## Protein composition of whole 6-day-old zebrafish larvae (Danio rerio) [1-249 of 5994]

Whole zebrafish larvae at 6 days post-fertilization were lysed and their proteins digested without any enrichment. These larvae had been kept for 12 h overnight at the standard 28.5 °C in azidohomoalanine, a methionine analogue used to tag newly made proteins. A whole-larva lysate mixes all tissues, so the most abundant proteins come from the bulkiest ones.

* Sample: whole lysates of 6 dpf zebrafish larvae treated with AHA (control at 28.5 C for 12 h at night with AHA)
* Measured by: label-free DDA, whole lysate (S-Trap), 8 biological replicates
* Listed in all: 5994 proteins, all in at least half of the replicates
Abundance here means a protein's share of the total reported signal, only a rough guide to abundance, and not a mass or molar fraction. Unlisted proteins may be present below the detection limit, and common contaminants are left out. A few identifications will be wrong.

| rank | gene | protein name | amount (%) |
| --- | --- | --- | --- |
| 1 | cb20 | Myosin, heavy polypeptide 1.1, skeletal muscle | 11 |
| 2 | acta1 | Actin alpha cardiac muscle 1b | 4.2 |
| 3 | si:dkey-261m9.6 | Histone H2B | 2.4 |
| 4 | zgc:163040 | Histone H4 | 2.3 |
| 5 | ttn.1 | Titin, tandem duplicate 1 | 2.2 |
| 6 | ttn.2 | Titin, tandem duplicate 2 | 1.7 |
| 7 | si:dkey-261m9.11 | Histone H2A | 1.5 |
| 8 | atp2a1 | Calcium-transporting ATPase | 1.1 |
| 9 | myl1 | Myosin, light chain 1, alkali; skeletal, fast | 1.1 |
| 10 | mylpfa | Myosin regulatory light chain 2, skeletal muscle isoform A | 1.1 |
| 11 | pvalb2 | Parvalbumin-2 | 1 |
| 12 | si:dkey-108k21.24 | Si:dkey-108k21.24 | 1 |
| 13 | tpma | Tropomyosin alpha-1 chain | 1 |
| 14 | zgc:64204 | Creatine kinase | 0.98 |
| 15 | si:ch211-212n6.17 | Crystallin, gamma M2d10 | 0.95 |
| 16 | wu:fa03a08 | Type I cytokeratin | 0.9 |
| 17 | neb | Nebulin | 0.78 |
| 18 | fb18g10 | Slow myosin heavy chain 1 | 0.73 |
| 19 | LOC108255063 | Tubulin alpha chain | 0.73 |
| 20 | wu:fb66d03 | Apolipoprotein A-Ib | 0.7 |
| 21 | LOC109055720 | Tubulin beta chain | 0.69 |
| 22 | histh1l2 | Histone H1 | 0.65 |
| 23 | eef1a1l1 | Elongation factor 1-alpha | 0.61 |
| 24 | zgc:109832 | Fast skeletal muscle myosin light polypeptide 3 | 0.59 |
| 25 | atp5b | ATP synthase subunit beta | 0.57 |
| 26 | atp5a1 | ATP synthase subunit alpha | 0.53 |
| 27 | CK-M | Creatine kinase | 0.49 |
| 28 | matn1 | Matrilin 1 | 0.49 |
| 29 | actbb | Actin, cytoplasmic 2 | 0.45 |
| 30 | crybb1 | Beta-B1 crystallin | 0.42 |
| 31 | fa22e07 | ADP/ATP translocase | 0.39 |
| 32 | gapdh | Glyceraldehyde-3-phosphate dehydrogenase | 0.37 |
| 33 | si:dkey-108k21.21 | Si:dkey-108k21.21 | 0.35 |
| 34 | sptan1 | Spectrin alpha, non-erythrocytic 1 | 0.34 |
| 35 | actn3a | Actinin alpha 3a | 0.33 |
| 36 | hspa8 | Heat shock cognate 71 kDa protein | 0.33 |
| 37 | atp1a1 | Sodium/potassium-transporting ATPase subunit alpha | 0.31 |
| 38 | crybb1l2 | Crystallin, beta B1,-like 2 | 0.3 |
| 39 | eef2b | Elongation factor 2b | 0.3 |
| 40 | tnnt3b | Tnnt3b protein | 0.29 |
| 41 | ckb | Creatine kinase | 0.28 |
| 42 | LOC107567735 | 40S ribosomal protein S27a | 0.26 |
| 43 | calm1a | Calmodulin | 0.26 |
| 44 | cryba1l1 | Beta A1-2-crystallin | 0.26 |
| 45 | sb:cb38 | Myosin, heavy polypeptide 2, fast muscle-specific | 0.25 |
| 46 | wu:fb57h11 | Apolipoprotein A-II | 0.25 |
| 47 | ldhba | L-lactate dehydrogenase B-A chain | 0.25 |
| 48 | mylpfb | Myosin regulatory light chain 2, skeletal muscle isoform B | 0.24 |
| 49 | ENO1 | 2-phospho-D-glycerate hydro-lyase | 0.24 |
| 50 | aldoa | Fructose-bisphosphate aldolase | 0.24 |
| 51 | zgc:163061 | Histone H1 | 0.24 |
| 52 | fb14h09 | Tyrosine 3-monooxygenase/tryptophan 5-monooxygenase activation protein, zeta polypeptide | 0.24 |
| 53 | ns:zf-e68 | Myosin, heavy polypeptide 1.3, skeletal muscle | 0.23 |
| 54 | hbbe1.3 | Embryonic 1 beta-globin | 0.22 |
| 55 | histh1l1 | Histone H1 like | 0.22 |
| 56 | hbae1.3 | Hemoglobin, alpha embryonic 1.3 | 0.21 |
| 57 | zgc:64133 | Malate dehydrogenase | 0.21 |
| 58 | cb36 | Myosin-binding protein Hb | 0.21 |
| 59 | zgc:86939 | Parvalbumin 1 | 0.2 |
| 60 | fc15d06 | Lamin B2 | 0.2 |
| 61 | tpi1b | Triosephosphate isomerase | 0.19 |
| 62 | tenw | Tenascin N | 0.19 |
| 63 | myom2a | Myomesin 2a | 0.19 |
| 64 | wu:fj43f02 | Glutamate dehydrogenase (NAD(P)(+)) | 0.19 |
| 65 | ak1 | Adenylate kinase isoenzyme 1 | 0.19 |
| 66 | cb1033 | Clathrin heavy chain | 0.17 |
| 67 | eno1a | 2-phospho-D-glycerate hydro-lyase | 0.17 |
| 68 | hsp90ab1 | Heat shock protein HSP 90-beta | 0.17 |
| 69 | A0A2R8Q815 | Uncharacterized protein | 0.17 |
| 70 | crygm2d13 | Crystallin, gamma M2d13 | 0.16 |
| 71 | fj90g10 | KH domain-containing, RNA-binding, signal transduction-associated 1a | 0.16 |
| 72 | LOC107712710 | Fast skeletal muscle troponin C | 0.16 |
| 73 | crygn2 | Crystallin, gamma N2 | 0.16 |
| 74 | wu:fa01a08 | Voltage-dependent anion-selective channel protein 2 | 0.16 |
| 75 | FABP7 | Brain-type fatty acid-binding protein | 0.16 |
| 76 | crygm2d12 | Crystallin, gamma M2d12 | 0.16 |
| 77 | cryba22 | BetaA2-2-crystallin | 0.16 |
| 78 | ahnak | AHNAK nucleoprotein | 0.16 |
| 79 | hspa5 | 78 kDa glucose-regulated protein | 0.15 |
| 80 | aldocb | Fructose-bisphosphate aldolase C-B | 0.15 |
| 81 | SLC25A5 | ADP/ATP translocase | 0.15 |
| 82 | zgc:109979 | Beta-A4 crystallin | 0.15 |
| 83 | cb180 | Periplakin | 0.15 |
| 84 | hp1bp3 | Heterochromatin protein 1-binding protein 3 | 0.15 |
| 85 | hm:zehn0173 | Fast muscle troponin I | 0.15 |
| 86 | ndpkz2 | Nucleoside diphosphate kinase | 0.15 |
| 87 | LOC100329748 | Uncharacterized protein | 0.14 |
| 88 | ppial | Peptidyl-prolyl cis-trans isomerase | 0.14 |
| 89 | aco2 | Aconitate hydratase, mitochondrial | 0.14 |
| 90 | atp[a]3B | Sodium/potassium-transporting ATPase subunit alpha | 0.14 |
| 91 | im:7137546 | Matrilin-4 | 0.14 |
| 92 | wu:fa20d10 | Proton-translocating NAD(P)(+) transhydrogenase | 0.13 |
| 93 | cb285 | Serotransferrin | 0.13 |
| 94 | hnrnpa0b | Heterogeneous nuclear ribonucleoprotein A0b | 0.13 |
| 95 | postn | Periostin | 0.13 |
| 96 | A0A2R8Q449 | Uncharacterized protein | 0.13 |
| 97 | LOC109052202 | Tubulin beta chain | 0.13 |
| 98 | cb863 | 60 kDa chaperonin | 0.13 |
| 99 | sdprb | Caveolae-associated protein 2b | 0.13 |
| 100 | idh2 |  | 0.13 |
| 101 | im:6899248 | Sarcalumenin | 0.13 |
| 102 | pgk1 | Phosphoglycerate kinase | 0.13 |
| 103 | myl10 | Myosin, light chain 10, regulatory | 0.12 |
| 104 | cb58 | Peroxiredoxin-1 | 0.12 |
| 105 | flot2a | Flotillin-2a | 0.12 |
| 106 | crygm2d14 | Crystallin, gamma M2d14 | 0.12 |
| 107 | rps3 | DNA-(apurinic or apyrimidinic site) lyase | 0.12 |
| 108 | cb290 | Desmin a | 0.12 |
| 109 | rps4x | Small ribosomal subunit protein eS4 | 0.12 |
| 110 | ywhaba | 14-3-3 protein beta/alpha-A | 0.12 |
| 111 | arr3l | Arrestin-C | 0.12 |
| 112 | zgc:114051 | Core histone macro-H2A | 0.12 |
| 113 | fb93e02 | Tyrosine 3-monooxygenase/tryptophan 5-monooxygenase activation protein, eta polypeptide | 0.12 |
| 114 | CRDBP | IGF-II mRNA-binding protein 1 | 0.12 |
| 115 | fabp11 | Fatty acid-binding protein 3, muscle and heart | 0.12 |
| 116 | sptbn1 | Spectrin beta chain | 0.12 |
| 117 | myom1b | Myomesin 1b | 0.12 |
| 118 | krt18 | Keratin, type I cytoskeletal 18 | 0.12 |
| 119 | cirbpb | Cold-inducible RNA-binding protein b | 0.12 |
| 120 | LOC572200 | Vimentin-related 1 | 0.12 |
| 121 | crygm2d2 | Crystallin, gamma M2d2 | 0.12 |
| 122 | vcp | Transitional endoplasmic reticulum ATPase | 0.11 |
| 123 | nsap1 | Synaptotagmin-binding, cytoplasmic RNA-interacting protein | 0.11 |
| 124 | D150 | Adenosylhomocysteinase | 0.11 |
| 125 | col12a1a | Collagen, type XII, alpha 1a | 0.11 |
| 126 | actc1a | Actin alpha cardiac muscle 1a | 0.11 |
| 127 | dpysl2a | Dihydropyrimidinase-related protein 2 | 0.11 |
| 128 | hm:zeh0819 | 40S ribosomal protein S9 | 0.11 |
| 129 | MDH1 | Malate dehydrogenase | 0.11 |
| 130 | LOC107723351 | Tubulin beta chain | 0.11 |
| 131 | and2 | Actinodin2 | 0.11 |
| 132 | fa95h11 | Plectin a | 0.11 |
| 133 | slc25a3b | Phosphate carrier protein, mitochondrial | 0.11 |
| 134 | h2az2b | Histone H2A | 0.11 |
| 135 | ngs | Notochord granular surface | 0.11 |
| 136 | CFL2 | Cofilin 1 | 0.1 |
| 137 | si:ch211-113a14.12 | Histone H1 | 0.1 |
| 138 | gfap | Glial fibrillary acidic protein | 0.1 |
| 139 | a2ml | Alpha-2-macroglobulin-like | 0.1 |
| 140 | atp5o | ATP synthase subunit O, mitochondrial | 0.1 |
| 141 | myhz1.1 | Myosin, heavy polypeptide 1.1, skeletal muscle | 0.1 |
| 142 | col12a1b | Collagen, type XII, alpha 1b | 0.1 |
| 143 | crygEM2-8 | Crystallin gamma EM2-8 | 0.1 |
| 144 | hnrpab | Heterogeneous nuclear ribonucleoprotein A/B | 0.1 |
| 145 | cb1029 | Pyruvate kinase | 0.1 |
| 146 | fe38c12 | Tyrosine 3-monooxygenase/tryptophan 5-monooxygenase activation protein, epsilon polypeptide 1 | 0.1 |
| 147 | pkmb | Pyruvate kinase | 0.1 |
| 148 | rpl7a | 60S ribosomal protein L7a | 0.1 |
| 149 | fa12d03 | Nucleolin | 0.099 |
| 150 | rps3a | Small ribosomal subunit protein eS1 | 0.099 |
| 151 | gnb2l1 | Small ribosomal subunit protein RACK1 | 0.097 |
| 152 | psmb3 | Protein disulfide-isomerase | 0.096 |
| 153 | zgc:110425 |  | 0.095 |
| 154 | ryr3 | Ryanodine receptor 3 | 0.095 |
| 155 | krt8 | Keratin, type II cytoskeletal 8 | 0.095 |
| 156 | fc06g01 | Lamin B1 | 0.094 |
| 157 | atp6v1ab | H(+)-transporting two-sector ATPase | 0.094 |
| 158 | zgc:56141 | RNA-binding motif protein 4.3 | 0.094 |
| 159 | tgfbi | Transforming growth factor-beta-induced protein ig-h3 | 0.094 |
| 160 | fb95c03 | Actinin alpha 3b | 0.094 |
| 161 | zgc:65861 | H1.0 linker histone | 0.093 |
| 162 | rps18 | Small ribosomal subunit protein uS13 | 0.093 |
| 163 | fc94f01 | 40S ribosomal protein S2 | 0.092 |
| 164 | wu:fb01e12 | Voltage-dependent anion-selective channel protein 3 | 0.092 |
| 165 | gdi2 | Rab GDP dissociation inhibitor | 0.092 |
| 166 | fj43h10 | Syntaxin-binding protein 1a | 0.091 |
| 167 | rpe65a | Retinoid isomerohydrolase | 0.091 |
| 168 | vat1 | Synaptic vesicle membrane protein VAT-1 homolog | 0.09 |
| 169 | im:7139709 | Myomesin 1a (skelemin) | 0.09 |
| 170 | myh9a | Myosin, heavy chain 9a, non-muscle | 0.09 |
| 171 | si:dkey-261m9.12 | Si:dkey-261m9.12 | 0.09 |
| 172 | hsp90b1 | Heat shock protein 90, beta (grp94), member 1 | 0.09 |
| 173 | crygm2d11 | Crystallin, gamma M2d11 | 0.089 |
| 174 | bb02h10 | Ribosomal protein L7 | 0.088 |
| 175 | nsf | Vesicle-fusing ATPase | 0.088 |
| 176 | atp1a1b | Sodium/potassium-transporting ATPase subunit alpha | 0.087 |
| 177 | arp | 60S acidic ribosomal protein P0 | 0.087 |
| 178 | rpl3 | Ribosomal protein L3 | 0.087 |
| 179 | ces2a | Carboxylic ester hydrolase | 0.087 |
| 180 | eif4a1 | RNA helicase | 0.087 |
| 181 | A0A2R8PVJ3 | WD repeat domain 1 | 0.086 |
| 182 | ube1 | Ubiquitin-like modifier-activating enzyme 1 | 0.086 |
| 183 | pdia3 | Protein disulfide-isomerase | 0.086 |
| 184 | zgc:109980 | Crygmx protein | 0.085 |
| 185 | alpha2(I) | Collagen, type I, alpha 2 | 0.085 |
| 186 | scinla | Actin-depolymerizing factor | 0.085 |
| 187 | eef1g | Elongation factor 1-gamma | 0.082 |
| 188 | wu:fj63b09 | Aspartate aminotransferase | 0.082 |
| 189 | wu:fb12a12 | Cold-inducible RNA-binding protein a | 0.081 |
| 190 | dnm1a | Dynamin GTPase | 0.081 |
| 191 | fi14g08 | Creatine kinase | 0.081 |
| 192 | rpsa | Small ribosomal subunit protein uS2 | 0.08 |
| 193 | gapdhs | Glyceraldehyde-3-phosphate dehydrogenase | 0.08 |
| 194 | ARF1 | ADP-ribosylation factor 3b | 0.08 |
| 195 | ppiaa | Peptidyl-prolyl cis-trans isomerase | 0.08 |
| 196 | plecb | Plectin b | 0.079 |
| 197 | COX4I1 | Cytochrome c oxidase subunit 4 | 0.078 |
| 198 | crybb1l1 | Crystallin, beta B1,-like 1 | 0.078 |
| 199 | zgc:56659 | Ribosomal protein L4 | 0.077 |
| 200 | im:6906552 | Ribosomal protein S16 | 0.077 |
| 201 | cs | Citrate synthase | 0.077 |
| 202 | hspa9 | 75 kDa glucose-regulated protein | 0.077 |
| 203 | dvr1rbp | Insulin-like growth factor 2 mRNA-binding protein 3 | 0.077 |
| 204 | ran | GTP-binding nuclear protein Ran | 0.077 |
| 205 | ddx39a | RNA helicase | 0.076 |
| 206 | LOC558044 | Spectrin beta chain | 0.076 |
| 207 | rpl13a | 60S ribosomal protein L13a | 0.076 |
| 208 | gstal | Glutathione transferase | 0.075 |
| 209 | hnrnpa1a | Heterogeneous nuclear ribonucleoprotein A1a | 0.074 |
| 210 | myhb | Myosin, heavy chain b | 0.074 |
| 211 | fd13f08 | 40S ribosomal protein S13 | 0.074 |
| 212 | got2a | Aspartate aminotransferase, mitochondrial | 0.074 |
| 213 | hmgb2a | High mobility group box 2a | 0.074 |
| 214 | ANX | Annexin | 0.073 |
| 215 | im:7150327 | Alpha-1,4 glucan phosphorylase | 0.073 |
| 216 | gnb1 | Guanine nucleotide-binding protein G(I)/G(S)/G(T) subunit beta-1 | 0.072 |
| 217 | wu:fb53f05 | Actinin, alpha 4 | 0.072 |
| 218 | zgc:109966 | Poly(rC)-binding protein 3 | 0.071 |
| 219 | anxa5b | Annexin | 0.071 |
| 220 | VDAC1 | Voltage-dependent anion-selective channel protein 1 | 0.071 |
| 221 | wu:fq25a07 | Glutamate receptor | 0.071 |
| 222 | ilf3b | Interleukin enhancer-binding factor 3b | 0.07 |
| 223 | si:dkey-1m11.1 | High mobility group box 1b | 0.07 |
| 224 | evplb | Envoplakin b | 0.07 |
| 225 | zgc:92720 | Crystallin, beta A1b | 0.07 |
| 226 | rps15a | Small ribosomal subunit protein uS8 | 0.07 |
| 227 | tkta | Transketolase a | 0.069 |
| 228 | rps7 | Small ribosomal subunit protein eS7 | 0.069 |
| 229 | gpia | Glucose-6-phosphate isomerase | 0.069 |
| 230 | col6a3 | Collagen, type VI, alpha 3 | 0.069 |
| 231 | hm:zehn0976 | Tyrosine 3-monooxygenase/tryptophan 5-monooxygenase activation protein, beta polypeptide-like | 0.068 |
| 232 | hadhab | Enoyl-CoA hydratase | 0.068 |
| 233 | rps8 | Small ribosomal subunit protein eS8 | 0.066 |
| 234 | im:7145237 | Calcium-transporting ATPase | 0.066 |
| 235 | ywhaz | 14-3-3 protein theta | 0.066 |
| 236 | nme2b.1 | Nucleoside diphosphate kinase | 0.065 |
| 237 | hm:zeh0036 | Fructose-bisphosphate aldolase | 0.064 |
| 238 | ino80db | NADH-ubiquinone oxidoreductase 75 kDa subunit, mitochondrial | 0.064 |
| 239 | TKT | Tkt protein | 0.064 |
| 240 | zgc:92082 | Aldehyde dehydrogenase 6 family, member A1 | 0.064 |
| 241 | rplp2l | 60S acidic ribosomal protein P2 | 0.064 |
| 242 | dpysl3 | Dihydropyrimidinase-related protein 3 | 0.064 |
| 243 | apoa1a | Apolipoprotein A-Ia | 0.064 |
| 244 | zgc:73211 | 40S ribosomal protein S19 | 0.064 |
| 245 | zgc:92872 | Ribosomal protein L18 | 0.063 |
| 246 | calb2b | Calretinin | 0.063 |
| 247 | gstp1 | GST class-pi | 0.063 |
| 248 | npepps | Aminopeptidase | 0.063 |
| 249 | rpl26 | ATPase H+ transporting V0 subunit e1 | 0.063 |

Skeletal muscle proteins lead the list: fast myosin heavy chain, alpha actin, titin, the SERCA calcium pump, myosin light chains, parvalbumin, tropomyosin and muscle creatine kinase, reflecting the large share of trunk muscle in a larva. Core histones and lens crystallins are also among the most abundant, alongside glycolytic enzymes and ATP synthase subunits.